== OSJNBb0076N15.12 (3-ketoacyl-CoA synthase), Oryza sativa ==

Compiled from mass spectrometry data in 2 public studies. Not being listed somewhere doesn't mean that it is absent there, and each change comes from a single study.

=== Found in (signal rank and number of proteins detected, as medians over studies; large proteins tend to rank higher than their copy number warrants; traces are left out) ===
- cultured cells	rank 1200 of 1900 (1 study)

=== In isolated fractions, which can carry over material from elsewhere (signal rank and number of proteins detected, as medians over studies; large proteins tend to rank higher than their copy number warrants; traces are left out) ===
- etiolated seedling, plasma membrane	rank 420 of 1500 (1 study)
- leaf sheath, plasma membrane	rank 550 of 1900 (1 study)